## gsn.S – Gelsolin, Xenopus laevis

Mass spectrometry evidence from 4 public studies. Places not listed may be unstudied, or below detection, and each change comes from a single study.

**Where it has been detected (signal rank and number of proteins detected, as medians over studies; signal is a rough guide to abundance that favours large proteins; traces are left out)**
oocytes: rank 300 of 5100 (1 study)
animal cap blastomeres: rank 290 of 740 (1 study)

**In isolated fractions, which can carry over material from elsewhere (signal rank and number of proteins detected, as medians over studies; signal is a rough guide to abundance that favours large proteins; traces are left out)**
egg extract, sucrose gradient fraction: rank 320 of 2000 (1 study)
D11 blastomere, aspirated subcellular portion: rank 330 of 1200 (1 study)